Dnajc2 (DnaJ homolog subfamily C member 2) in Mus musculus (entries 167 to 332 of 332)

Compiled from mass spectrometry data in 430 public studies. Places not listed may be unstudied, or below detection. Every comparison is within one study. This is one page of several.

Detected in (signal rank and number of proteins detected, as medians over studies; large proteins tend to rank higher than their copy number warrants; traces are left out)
  glomeruli — no. 3600 of 9700 (1 study)
  cultured microglia — no. 3100 of 7000 (1 study)
  macrophages — no. 2700 of 5500 (2 studies, 2200 to 3300)
  large intestine — no. 3100 of 7300 (1 study)
  calvaria — no. 2500 of 4600 (1 study)
  calvarial osteoblasts — no. 2600 of 4800 (1 study)
  forebrain excitatory neurons — no. 2500 of 4700 (1 study)
  preosteoclasts — no. 2800 of 5600 (1 study)
  nucleus pulposus — no. 2400 of 4300 (1 study)
  alveolar macrophages — no. 2400 of 4000 (1 study)
  Hepa 1-6 cells — no. 3000 of 6100 (2 studies, 2900 to 3000)
  intestinal crypts — no. 2400 of 4100 (1 study)
  muscle — no. 2300 of 3500 (1 study)
  brown adipose tissue — no. 3100 of 6300 (2 studies, 2200 to 3900)
  GT1-7 cells — no. 2400 of 3700 (1 study)
  small intestine — no. 3000 of 6000 (2 studies, 2100 to 3900)
  kidney — no. 3200 of 6600 (9 studies, middle half 2900 to 3400)
  cecum — no. 2600 of 4200 (1 study)
  pancreatic islets — no. 3300 of 7200 (4 studies, 3100 to 3900)
  liver sinusoidal endothelial cells — no. 3200 of 6500 (1 study)
  gonadal white adipocytes — no. 3500 of 7600 (1 study)
  visceral adipose tissue — no. 3800 of 8700 (1 study)
  midbrain — no. 3000 of 5100 (1 study)
  ileum — no. 3300 of 6100 (1 study)
  peritoneal macrophages — no. 3500 of 6800 (1 study)
  heart — no. 3400 of 6500 (3 studies, 1900 to 3600)
  skeletal muscle — no. 3700 of 7500 (2 studies, 3000 to 4400)
  late 2-cell embryo — no. 3100 of 5200 (2 studies, 2600 to 3500)
  colon epithelium (Mus musculus with Citrobacter rodentium) — no. 3400 of 6300 (1 study)
  pancreas — no. 3700 of 7400 (2 studies)
  stomach — no. 3800 of 7700 (3 studies, 3600 to 4700)
  gonadal adipose tissue — no. 3500 of 6400 (1 study)
  primary neurons — no. 4200 of 9200 (1 study)
  MII oocytes — no. 3200 of 5200 (2 studies, 2800 to 3500)
  lung — no. 3700 of 6800 (10 studies, middle half 3400 to 4200)
  adipose tissue — no. 3600 of 6500 (1 study)
  splenic red pulp macrophages — no. 3600 of 6400 (1 study)
  heart left ventricle — no. 3200 of 5000 (1 study)
  brain — no. 4000 of 7600 (9 studies, middle half 3300 to 4300)
  proximal colon — no. 3600 of 5900 (1 study)
  cerebellum — no. 3700 of 6600 (3 studies, 2800 to 4300)
  hippocampus — no. 4000 of 7300 (7 studies, 1600 to 5000)
  distal colon — no. 3600 of 6000 (1 study)
  cerebral cortex — no. 3900 of 6900 (6 studies, 1900 to 4400)
  subcutaneous white adipose tissue — no. 4000 of 7100 (2 studies, 3500 to 4400)
  striatum — no. 4000 of 7200 (4 studies, 2900 to 5400)
  hippocampal neurons — no. 4000 of 7300 (2 studies, 3300 to 4700)
  subcutaneous adipose tissue — no. 4500 of 8700 (1 study)
  glomerulus — no. 3900 of 6300 (3 studies, 2700 to 5100)
  forebrain — no. 4300 of 7600 (1 study)
  kidney glomerulus — no. 4600 of 8800 (1 study)
  thoracic aorta — no. 4600 of 7900 (1 study)
  thalamus — no. 5200 of 8800 (1 study)
  brain endothelial cells — no. 4900 of 7200 (1 study)

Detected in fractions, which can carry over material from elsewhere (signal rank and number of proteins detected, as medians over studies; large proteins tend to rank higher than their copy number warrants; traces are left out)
  J774 macrophages, light membranes — no. 250 of 3100 (1 study)
  T-cell blasts, T-cell immunological synaptosomes — no. 590 of 3300 (1 study)
  embryonic stem cells, nuclear extract — no. 550 of 2700 (1 study)
  stem cells, chromatin — no. 770 of 4300 (1 study)
  iKras PDAC cells, RNA-bound proteins (OOPS interface) — no. 610 of 2600 (1 study)
  T-cell blasts, exosomes — no. 670 of 3100 (1 study)
  embryonic stem cells, cytosol — no. 690 of 3300 (1 study)
  embryonic fibroblasts, chromatin gradient fraction 4 — no. 550 of 1900 (1 study)
  embryonic stem cells, nucleus — no. 940 of 5400 (2 studies, 880 to 1000)
  liver, extracellular matrix — no. 730 of 2800 (1 study)
  bone marrow, cytoplasm — no. 1300 of 7300 (1 study)
  embryonic stem cells, chromatin — no. 1400 of 7900 (1 study)
  C2C12 cells, cytoplasm — no. 1400 of 6900 (1 study)
  mesothelial cells, cytosol — no. 1100 of 4200 (1 study)
  bone marrow neutrophils, neutrophil extracellular traps — no. 1300 of 4600 (1 study)
  small intestinal epithelial cells, cytosol — no. 1400 of 4900 (1 study)

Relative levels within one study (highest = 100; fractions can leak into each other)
  kidney 100, liver 100, brain 48
  blastocyst 100, morula 54, 8-cell embryo 37, MII oocytes 20, down to late 1-cell embryo 17
  BV-2 cells 100, microglia 34, cultured microglia 27
  bone marrow 100, small intestine 71, spleen 61, liver 55, down to heart 25
  sciatic nerve 100, dorsal root ganglion 86, paw skin 75, dorsal spinal cord 43
  fractions of neural stem cells: cytosol 100, whole 57, nucleus 32
  fractions of 4T1 cells: large extracellular vesicles 100, 2800 g pellet 53, blebbisomes 48, small extracellular vesicles 43, down to motile vesicles 27

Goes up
  mouse oocytes and preimplantation embryos; 8-cell embryo vs 4-cell embryo: 1.8x (n=3)
  whole aorta of Srf-floxed mice treated with tamoxifen; smooth muscle Srf knockout vs Cre-negative control: 1.6x (n=6)
  primary B cells from mouse lymph nodes, activated in culture; LPS + IL-4 stimulation vs naive: 2.8x (n=3)
  primary B cells from mouse lymph nodes; activated vs naive: 1.5x (n=3)
  B cells purified from lymph nodes of adult C57BL/6 mice; anti-CD40 + IL-4 (40 h) vs naive: 2.2x (n=3)
  B cells purified from lymph nodes of adult C57BL/6 mice; anti-IgM (40 h) vs naive: 2x (n=3)
  B cells purified from lymph nodes of adult C57BL/6 mice; anti-IgM + anti-CD40 (40 h) vs naive: 2.1x (n=3)
  B cells purified from lymph nodes of adult C57BL/6 mice; anti-IgM + anti-CD40 + IL-4 (40 h) vs naive: 2.6x (n=3)
  B cells purified from lymph nodes of adult C57BL/6 mice; anti-IgM + IL-4 (40 h) vs naive: 2.7x (n=3)
  blastocysts from C57BL/6J female x PWK/PhJ male mice, cultured in vitro from 8-cell embryos vs full-grown oocytes of C57BL/6J female mice; blastocyst vs full-grown oocyte: 18x (n=2)
  flow-sorted bone marrow neutrophils of adult mice; Candida albicans infection (5 days) vs PBS injection: 1.6x (n=3)
  CD8+ T cells from wild-type mice; CD3/CD28 stimulation for 48 h vs not stimulated, Foxk1 knockout: 1.9x (n=4)
  decellularized extracellular matrix of colon from mice; DSS colitis day 10 vs healthy: 1.6x (n=5)
  decellularized extracellular matrix of colon from mice; DSS colitis day 38 vs healthy: 2.1x (n=5)
  EpCAM+ colonic epithelial cells sorted from distal colon of C57BL/6 mice; wild-type C. rodentium-attached cells (6 dpi) vs uninfected: 1.6x (n=3)
  EpCAM+ colonic epithelial cells sorted from distal colon of C57BL/6 mice; CRM12 C. rodentium-attached cells (6 dpi) vs uninfected: 1.4x (n=3)
  mouse embryonic fibroblasts and early iPSC colonies during reprogramming with Yamanaka factors; day 3 vs day 0 of reprogramming, wild-type: 1.8x (n=3)
  ribosome-associated proteins enriched by RAPIDASH from mouse E14 embryonic stem cells vs ribosome-containing sucrose cushion pellet from mouse E14 embryonic stem cells; RAPIDASH eluate vs sucrose cushion pellet: 2.5x (n=3)
  heart tissue of mice; heterozygous Chchd10 mutant knock-in vs wild type: 1.7x (n=4)
  immortalized bone-marrow-derived macrophages from mice; Pam3CSK4 (100 ng/mL, 6 h) vs untreated: 1.9x (n=3)
  immortalized bone-marrow-derived macrophages from mice; extracellular Kdo2-lipid A (1 ng/mL, 24 h) vs untreated: 1.8x (n=3)
  immortalized bone-marrow-derived macrophages from mice; transfected Kdo2-lipid A (1 ng/mL, 24 h) vs untreated: 2x (n=3)
  immortalized bone-marrow-derived macrophages from mice; Pam3CSK4 priming then transfected Kdo2-lipid A vs untreated: 2.6x (n=3)
  immortalized bone-marrow-derived macrophages from mice; Pam3CSK4 priming then transfected lipid IVa vs untreated: 2x (n=3)
  intestinal epithelial cells isolated from the colon of mice; wild-type Citrobacter rodentium infection vs uninfected: 1.4x (n=2)
  kidney of adult male C57BL/6 mice; sepsis-associated acute kidney injury vs sepsis without kidney injury, both 24 h after LPS: 2.2x (n=6)
  cultured primary mouse mast cells; IL-4 and IL-33 vs untreated: 1.5x (n=4)
  oocyte-like cells (mini-oocytes) induced in culture from mouse embryonic stem cells vs fully grown oocytes collected from ovaries of mice; 4F mini-oocytes (day 21) vs in vivo fully grown oocytes: 17x (n=3)
  oocyte-like cells (mini-oocytes) induced in culture from mouse embryonic stem cells vs fully grown oocytes collected from ovaries of mice; 8F mini-oocytes (day 21) vs in vivo fully grown oocytes: 12x (n=3)
  naive CD4+ T cells purified from spleens of mice; 24 h activation with anti-CD3/CD28 vs resting, young mice: 1.6x (n=3)
  mouse NIH-3T3 fibroblasts; valinomycin vs vehicle: quantified only in Valinomycin (n=3)
  flow-sorted splenic CD4+ T cells from Plasmodium chabaudi-infected mice at day 6 of infection; activated (CD11a-positive) vs control (CD11a-negative) CD4+ T cells, in P2rx7 knockout mice: 1.7x (n=3)

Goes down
  brain of C57BL/6J mice; 4 weeks vs 1 week of age: 2x (n=9)
  mouse embryonic fibroblasts and early iPSC colonies during reprogramming with Yamanaka factors; CYLD-deficient vs wild-type, day 3 of reprogramming: 1.6x (n=3)
  mouse embryonic fibroblasts and early iPSC colonies during reprogramming with Yamanaka factors; CYLD-deficient vs wild-type, day 4 of reprogramming: 1.6x (n=3)
  neutrophils differentiated from mouse Hoxb8 cells for 4 days vs mouse Hoxb8 cell-derived progenitors, before differentiation; day 4 neutrophils vs day 0 progenitors, control cells: 1.9x (n=3)
  mini-gut organoids grown from mouse Lgr5+ intestinal stem cells in Matrigel; differentiated enterocyte-like state (Wnt inhibition with IWP-2) vs crypt-like state (Wnt stimulation with CHIR99021): 1.9x (n=3)
  mini-gut organoids grown in Matrigel from mouse Lgr5+ intestinal stem cells; differentiated (Wnt inhibition, IWP-2) vs crypt-like (Wnt stimulation, CHIR99021): 1.9x (n=3)
  kidney of C57BL/6J mice; 4 weeks vs 1 week of age: 1.6x (n=10)
  mouse embryonic fibroblast (MEF) cells; osmotic stress (sucrose 450 mosm/L, 24 h) vs control medium, both mock transfected: 1.6x (n=5)
  mouse NIH-3T3 fibroblasts; valinomycin with oleic acid vs valinomycin alone: 2.6x (n=3)
  oocytes isolated from mouse ovaries; postnatal day 5 vs day 2: 2.4x (n=6)
  oocytes isolated from mouse ovaries; postnatal day 15 vs day 10: 1.8x (n=6)

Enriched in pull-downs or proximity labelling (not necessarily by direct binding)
  anti-HDAC6 pull-downs from mouse fibroblast cells; HDAC6 pull-down in wild-type vs HDAC6 knockout cells, both treated with cytochalasin D: 2.1x (n=3)
  benzonase-treated chromatin immunoprecipitates from formaldehyde-crosslinked liver of C57BL/6N mice; BMAL1 pull-down vs IgG control, with benzonase: quantified only in BMAL1 (n=4)

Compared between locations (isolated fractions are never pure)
  extracellular vesicles from mouse 4T1 breast cancer cells; MoVes vs large EVs: 4.1x lower (n=3)
  Mus musculus; dorsal spinal cord vs dorsal root ganglia: 1.9x lower (n=6)
  Mus musculus; kidney vs brain: 2x higher (n=2)
  Mus musculus; kidney vs brain: 1.7x higher (n=2)
  Mus musculus; liver vs brain: 2.1x higher (n=2)
  Mus musculus; liver vs brain: 1.4x higher (n=2)
  Mus musculus nuclear extract; lung vs liver, ZT7: 2.5x lower (n=3)
  Mus musculus nuclear extract; lung vs liver, ZT10: 3.3x lower (n=3)
  mouse neural stem cells; nucleus vs whole cell input: 1.8x lower (n=4)
  mouse neural stem cells; nucleus vs cytosol: 3.2x lower (n=4)
  Mus musculus T-cell blasts; exosomes vs parental cell lysate: 3.9x higher (n=3)
  Mus musculus T-cell blasts; TIS vs parental cell lysate: 4x higher (n=3)
  Mus musculus T-cell blasts; exosomes vs parental cell lysate: 2.3x lower (n=3)

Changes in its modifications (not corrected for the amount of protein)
  S183 phosphorylation (P54103): 3T3-L1 adipocytes differentiated in culture from fibroblasts; BCNU and auranofin (2 h) vs untreated, both stimulated with insulin: 2.6x higher (n=4)
  S183 phosphorylation (P54103): ULK1/ULK2 double knockout mouse embryonic fibroblasts; HBSS starvation (1 h) vs fed DMEM, in ULK1-re-expressing cells: 1.5x higher (n=5)
  S183 phosphorylation (P54103): mouse embryonic stem cells grown in SILAC medium; etoposide (0.5 µM, 4 h) vs untreated: 2.3x lower (n=2)
  S183 phosphorylation (P54103): mouse NMuMG mammary epithelial cells stably expressing the indicated construct; Fgfr2 lacking exon 18 overexpression vs GFP: 1.6x higher (n=4)
  S47 phosphorylation (P54103): mouse 3T3-L1 adipocytes differentiated in culture; chronic insulin vs untreated, both insulin-stimulated: 1.6x higher (n=4)
  S47 phosphorylation (P54103): mouse Ba/F3 pro-B cells expressing JAK2; JAK2 V617F vs wild-type JAK2, both untreated: 2x higher (n=4)
  S47 phosphorylation (P54103): mouse Ba/F3 pro-B cells expressing JAK2; EPO vs untreated, wild-type JAK2: 2.1x higher (n=4)
  S47 phosphorylation (P54103): mouse Ba/F3 pro-B cells expressing JAK2; ruxolitinib and EPO vs EPO alone, wild-type JAK2: 2.4x lower (n=4)
  S47 phosphorylation (P54103): mouse Ba/F3 cells expressing FLT3-ITD with the insertion in the juxtamembrane domain; quizartinib (24 h) vs untreated: 3.6x lower (n=4)
  S47 phosphorylation (P54103): mouse Ba/F3 cells expressing FLT3-ITD with the insertion in the tyrosine kinase domain; quizartinib (24 h) vs untreated: 4.2x lower (n=4)
  S47 phosphorylation (P54103): hippocampus of adult male C57BL/6N mice; pilocarpine-induced status epilepticus vs mock treatment, both 4 h after, diazepam given to both: 1.3x lower (n=4)
  S47 phosphorylation (P54103): mouse NMuMG mammary epithelial cells stably expressing the indicated construct; Fgfr2 lacking exon 18 overexpression vs GFP: 2.6x higher (n=4)
  S47 phosphorylation (P54103): mouse NMuMG mammary epithelial cells stably expressing the indicated construct; Fgfr2 lacking exon 18 vs full-length Fgfr2: 2.8x higher (n=4)
  S47 and/or S49 phosphorylation (P54103): quiescent primary lung fibroblasts from mice, grown to confluence in culture; 32 °C vs 37 °C, both in 350 mOsm/l medium: 2.6x lower (n=2)
  S49 phosphorylation (P54103): 3T3-L1 adipocytes differentiated in culture from fibroblasts; insulin stimulation vs no insulin, both untreated: 2.9x higher (n=4)
  S49 phosphorylation (P54103): mouse 3T3-L1 adipocytes differentiated in culture; insulin (100 nM, 10 min) vs no insulin, in control cells: 3.2x higher (n=6)
  S49 phosphorylation (P54103): mouse 3T3-L1 adipocytes differentiated in culture; insulin (100 nM, 10 min) vs no insulin, in dexamethasone-treated cells: 2.6x higher (n=4)
  S49 phosphorylation (P54103): mouse 3T3-L1 adipocytes differentiated in culture; insulin (100 nM, 10 min) vs no insulin, in TNF-treated cells: 3.2x higher (n=4)
  S49 phosphorylation (P54103): mouse 3T3-L1 adipocytes differentiated in culture; insulin (100 nM, 10 min) vs no insulin, in MPQ-treated cells: 2.6x higher (n=4)
  S49 phosphorylation (P54103): mouse 3T3-L1 adipocytes differentiated in culture; insulin (100 nM, 10 min) vs no insulin, in antimycin A-treated cells: 2x higher (n=4)
  S49 phosphorylation (P54103): mouse Ba/F3 pro-B cells expressing JAK2; JAK2 V617F vs wild-type JAK2, both untreated: 4.9x higher (n=4)
  S49 phosphorylation (P54103): mouse Ba/F3 pro-B cells expressing JAK2; EPO vs untreated, wild-type JAK2: 3.9x higher (n=4)
  S49 phosphorylation (P54103): mouse Ba/F3 pro-B cells expressing JAK2; ruxolitinib and EPO vs EPO alone, wild-type JAK2: 2x lower (n=4)
  S49 phosphorylation (P54103): mouse Ba/F3 cells expressing FLT3-ITD with the insertion in the juxtamembrane domain; quizartinib (24 h) vs untreated: 4.3x lower (n=4)
  S49 phosphorylation (P54103): mouse Ba/F3 cells expressing FLT3-ITD with the insertion in the tyrosine kinase domain; quizartinib (24 h) vs untreated: 3.6x lower (n=4)
  S49 phosphorylation (UID92887): mouse IB10 embryonic stem cells; 1 Gy X-rays vs unirradiated, 5 min after irradiation: 1.8x higher (n=6)
  T48 phosphorylation (P54103): mouse Ba/F3 pro-B cells expressing JAK2; EPO vs untreated, wild-type JAK2: 3.9x higher (n=4)
  T48 phosphorylation (P54103): mouse Ba/F3 pro-B cells expressing JAK2; ruxolitinib and EPO vs EPO alone, wild-type JAK2: 2.8x lower (n=4)
  T48 phosphorylation (UID132520): mouse IB10 embryonic stem cells; 1 Gy X-rays vs unirradiated, 5 min after irradiation: 1.5x higher (n=6)
  T48 phosphorylation (P54103): quiescent primary lung fibroblasts from mice, grown to confluence in culture; 32 °C vs 37 °C, both in 350 mOsm/l medium: 1.5x lower (n=2)
  T48 phosphorylation (P54103): mouse NMuMG mammary epithelial cells stably expressing the indicated construct; Fgfr2 lacking exon 18 overexpression vs GFP: 2.4x higher (n=4)